Oryza sativa CLPB1 – Chaperone protein ClpB1

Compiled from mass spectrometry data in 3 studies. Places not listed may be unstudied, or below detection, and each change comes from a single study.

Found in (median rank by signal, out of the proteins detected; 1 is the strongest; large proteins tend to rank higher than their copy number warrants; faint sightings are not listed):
- seed — #740 of 6000 (1 study)
- anther — #710 of 2000 (1 study)

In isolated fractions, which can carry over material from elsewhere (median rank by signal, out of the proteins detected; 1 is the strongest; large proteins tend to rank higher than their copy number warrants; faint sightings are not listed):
- mature grain, starch granules — #220 of 1200 (1 study)

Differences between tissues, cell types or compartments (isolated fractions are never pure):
- seed vs leaf — Oryza sativa — 30-fold higher (n=3)